## Rattus norvegicus Sdhd, Succinate dehydrogenase [ubiquinone] cytochrome b small subunit, mitochondrial

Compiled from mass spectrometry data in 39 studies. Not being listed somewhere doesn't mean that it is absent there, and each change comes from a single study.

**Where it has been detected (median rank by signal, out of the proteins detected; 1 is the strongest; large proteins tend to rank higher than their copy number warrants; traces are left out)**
  glomerulus [#660 of 6200 (1 study)]
  skeletal muscle [#370 of 1700 (1 study)]
  kidney tubules [#770 of 5900 (1 study)]
  heart [#570 of 3100 (12 studies, middle half 420 to 1700)]
  atrial cardiomyocytes [#720 of 4400 (1 study)]
  spinal cord [#840 of 4900 (3 studies, 570 to 2400)]
  kidney [#1100 of 7300 (3 studies, 680 to 2400)]
  primary hepatocytes [#680 of 2200 (1 study)]
  hippocampus [#1400 of 8000 (3 studies, 1300 to 3600)]
  liver [#1200 of 3700 (7 studies, 850 to 1800)]
  brain [#1500 of 5500 (2 studies, 750 to 2300)]
  lung [#2000 of 6400 (2 studies, 1500 to 2600)]
  left ventricle [#1900 of 5400 (1 study)]
  INS-1E cells [#2600 of 10000 (1 study)]
  right ventricle [#1500 of 3200 (2 studies, 480 to 2500)]
  medial amygdala [#2000 of 4500 (1 study)]
  bone marrow mesenchymal stromal cells [#2500 of 7300 (1 study)]
  cardiomyocytes [#2100 of 4000 (1 study)]
  left atrium [#2600 of 5600 (1 study)]
  trigeminal ganglion [#2400 of 4800 (1 study)]
  cerebral cortex [#2200 of 3900 (1 study)]
  right atrium [#2900 of 5700 (1 study)]
  neocortex [#2300 of 3300 (1 study)]
  submandibular gland [#3100 of 4700 (1 study)]

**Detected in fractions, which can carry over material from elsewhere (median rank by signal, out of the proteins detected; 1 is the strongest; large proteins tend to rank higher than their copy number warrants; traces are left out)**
  INS-1E cells, membranes [#1400 of 9300 (1 study)]
  liver, microsomes [#1400 of 5400 (1 study)]

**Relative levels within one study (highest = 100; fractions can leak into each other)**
  heart 100, skeletal muscle 61, kidney 34, brain 30, down to spleen 4
  fractions of INS-1E cells: membranes 100, whole 47, nucleus 17

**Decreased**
  angiotumoroids of primary rat breast tumor cells co-cultured with adipose-derived microvascular fragments in low-attachment culture vs spheroids of primary rat breast tumor cells grown in low-attachment culture | angiotumoroid (tumor cells plus microvascular fragments) vs tumor cell spheroid | 2.8× (n=4)
  angiotumoroids of primary rat breast tumor cells co-cultured with adipose-derived microvascular fragments in low-attachment culture vs spheroids of rat adipose-derived microvascular fragments grown in low-attachment culture | angiotumoroid (tumor cells plus microvascular fragments) vs microvascular fragment spheroid | 2.2× (n=4)
  heart tissue of rats | myocardial infarction vs sham operation, 15 days after operation | 1.5× (n=3)

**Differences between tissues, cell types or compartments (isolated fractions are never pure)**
  Rattus norvegicus INS-1E cells | membrane fraction vs total lysate | 1.8× higher (n=3)
  Rattus norvegicus INS-1E cells | nucleus vs total lysate | 3× lower (n=3)
  Rattus norvegicus | kidney vs lung | 6.1× higher (n=8, technical repeats)
  heart tissue of rats | left atrium vs left ventricle | 1.9× lower (n=3)